Title: Acyl-CoA species in liver of sedentary young adult male F344 rats

This material is liver from sedentary male Fischer 344 rats, the controls of an 8-week treadmill endurance training study that started at about six months of age. The acyl-CoAs, fatty acids and short acyl groups activated on coenzyme A, were extracted by solid-phase purification. They were then quantified against a C17 acyl-CoA internal standard by a triple-quadrupole scan for the neutral loss that all CoA thioesters share.

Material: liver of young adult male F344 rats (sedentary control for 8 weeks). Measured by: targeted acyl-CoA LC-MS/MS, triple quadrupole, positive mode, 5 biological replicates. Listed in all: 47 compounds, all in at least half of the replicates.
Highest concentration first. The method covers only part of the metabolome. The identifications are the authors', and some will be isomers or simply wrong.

1. CoA
2. Acetyl-CoA
3. CoA 18:1
4. CoA 18:2
5. CoA 16:0
6. CoA 20:4
7. CoA 18:0
8. CoA 16:1
9. Octanoyl-CoA
10. Butyryl-CoA
11. Propionyl-CoA
12. CoA 14:0
13. CoA 18:3
14. CoA 20:5
15. CoA 20:1
16. CoA 20:2
17. Hexanoyl-CoA
18. CoA 14:1
19. CoA 20:3
20. Decanoyl-CoA
21. CoA 16:2
22. CoA 14:2
23. CoA 12:0
24. CoA 22:6
25. CoA 19:1
26. CoA 22:1
27. CoA 22:4
28. CoA 22:2
29. CoA 17:1
30. CoA 22:5
31. CoA 19:2
32. CoA 12:1
33. CoA 21:1
34. CoA 15:0 or CoA 14:1;OH
35. Malonyl-CoA
36. CoA 20:0
37. CoA 13:0
38. CoA 11:0
39. Crotonyl-CoA
40. CoA 19:0
41. CoA 22:3
42. 3-Hydroxypropionyl-CoA
43. CoA 15:1
44. CoA 12:2
45. CoA 21:0
46. CoA 14:0;OH
47. CoA 12:0;OH [detected in 4 of 5]

Nearly half of the measured pool is unesterified coenzyme A and acetyl-CoA. Among the long-chain species, oleoyl-, linoleoyl-, palmitoyl- and arachidonoyl-CoA dominate, in line with the main dietary and hepatic fatty acids. Assignments rest on mass only, so rare odd-chain species are tentative.